## PG 16:0_18:0

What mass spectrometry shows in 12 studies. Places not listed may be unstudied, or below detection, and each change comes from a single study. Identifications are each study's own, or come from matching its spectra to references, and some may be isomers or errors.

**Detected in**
- feces (Mus musculus) | 2 studies
- liver (Mus musculus) | 2 studies
- aerial parts (Arabidopsis thaliana) | 1 study
- shoot (Arabidopsis thaliana) | 1 study
- tongue (Homo sapiens) | 1 study
- hippocampus (Homo sapiens) | 1 study
- heart (Mus musculus) | 1 study
- brain (Mus musculus) | 1 study
- kidney (Mus musculus) | 1 study
- skeletal muscle (Mus musculus) | 1 study
- testis (Mus musculus) | 1 study
- liver tumor (Mus musculus) | 1 study
- blood serum (Mus musculus) | 1 study
- CD8+ T cells (Mus musculus) | 1 study
- cultured cells (Mycoplasma mycoides) | 1 study
- spleen (Myotis lucifugus) | 1 study
- spleen (Myotis lucifugus with Pseudogymnoascus destructans) | 1 study
- white adipose tissue (Myotis lucifugus) | 1 study
- aerial parts (Oryza sativa) | 1 study
- aerial parts (Solanum melongena) | 1 study

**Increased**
- feces of female C57BL/6J mice bearing subcutaneous tumors; high-cellulose purified diet with 1.9% inulin vs low-fiber purified diet, both with anti-PD-1: 5× (n=6)
- hearts of adult male C57BL/6J mice; transverse aortic constriction vs sham, in Pla2g6 wild-type mice: 1.7× (n=4)
- human HepG2 cells; desaturase inhibitor (24 h) vs untreated: 2.9× (n=3)

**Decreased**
- feces of female C57BL/6J mice bearing subcutaneous tumors; grain-based chow vs low-fiber purified diet, both with anti-PD-1: 40× (n=6)
- hearts of adult male C57BL/6J mice; cardiomyocyte-specific Pla2g6 knockout vs wild type, both after transverse aortic constriction: 1.7× (n=5)
- skeletal muscle of 8-10 week old male C57BL/6J mice; Fads2 knockout vs wild type: 1.5× (n=3)